## cmk Cytidylate kinase, Proteus mirabilis

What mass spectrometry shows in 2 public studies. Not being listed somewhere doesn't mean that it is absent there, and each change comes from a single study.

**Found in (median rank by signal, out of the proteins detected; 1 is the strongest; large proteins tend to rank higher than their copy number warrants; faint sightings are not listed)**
  biofilm (Proteus mirabilis with Escherichia coli)	no. 1000 of 5300 (1 study)
  biofilm (Proteus mirabilis with Escherichia coli with Enterococcus faecalis)	no. 1100 of 5700 (1 study)
  cultured cells	no. 610 of 1700 (1 study)
  biofilm (Proteus mirabilis with Enterococcus faecalis)	no. 1200 of 5000 (1 study)